**XP_020938158.1 collagen alpha-2(VI) chain, Sus scrofa**

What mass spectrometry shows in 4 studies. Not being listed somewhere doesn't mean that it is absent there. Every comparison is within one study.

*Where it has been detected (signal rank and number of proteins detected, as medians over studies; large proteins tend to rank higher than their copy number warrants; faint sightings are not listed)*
maxillary alveolar bone — #50 of 430 (1 study)
skeletal muscle (thigh) — #100 of 1700 (1 study)
mandibular alveolar bone — #54 of 400 (1 study)
skeletal muscle (upper arm) — #120 of 1600 (1 study)
biceps femoris muscle — #110 of 910 (1 study)
skeletal muscle — #180 of 1800 (2 studies, 170 to 190)
triceps brachii muscle — #180 of 950 (1 study)
heart — #340 of 1300 (2 studies, 130 to 550)
muscle satellite cells — #550 of 2700 (1 study)